# mscMB (Mechanosensing system component YbdG), Pseudomonas putida

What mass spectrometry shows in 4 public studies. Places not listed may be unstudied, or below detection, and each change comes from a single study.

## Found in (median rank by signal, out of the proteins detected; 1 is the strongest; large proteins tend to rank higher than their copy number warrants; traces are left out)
cultured cells [no. 1300 of 1900 (3 studies, 1200 to 2600)]

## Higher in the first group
engineered Pseudomonas putida KT2440 strain grown in M9 minimal medium | L-malate added to D-alanine vs D-alanine alone | quantified only in alanine + malate (n=3)
Pseudomonas putida KT2440 strain HGL0496 cultured in M9 glucose medium | isoprenol vs no isoprenol | 3.5x (n=3)
Pseudomonas putida KT2440 strain HGL0500 cultured in M9 glucose medium | isoprenol vs no isoprenol | 3.7x (n=3)
Pseudomonas putida KT2440 strain HGL0638 cultured in M9 glucose medium | isoprenol vs no isoprenol | 1.9x (n=3)
Pseudomonas putida KT2440 strain HGL0640 cultured in M9 glucose medium | isoprenol vs no isoprenol | 5.3x (n=3)
Pseudomonas putida KT2440 cells | 0.5 uM PQQ vs DMSO, start-phase culture | 1.5x (n=4)
Pseudomonas putida KT2440 cells | 50 uM PQQ vs DMSO, start-phase culture | 1.6x (n=4)

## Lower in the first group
Pseudomonas putida KT2440 CRISPRi strains engineered for isoprenol production | CRISPRi PP_0813+PP_0814+PP_0815 vs control strain | quantified only in control (n=3)

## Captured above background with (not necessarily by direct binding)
Pseudomonas putida KT2440 cells labeled in situ and enriched on streptavidin | PQQ2 probe vs native PQQ | 2.4x (n=4)